**SYT5 (Synaptotagmin 5) in Sus scrofa**

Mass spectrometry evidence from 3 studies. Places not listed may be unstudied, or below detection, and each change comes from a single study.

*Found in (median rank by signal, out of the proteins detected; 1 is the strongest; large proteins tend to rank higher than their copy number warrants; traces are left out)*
cerebral cortex — no. 590 of 4600 (1 study)
ileal contents — no. 180 of 270 (1 study)
caudate nucleus — no. 1300 of 5100 (1 study)
anterior pituitary cells — no. 2900 of 6400 (1 study)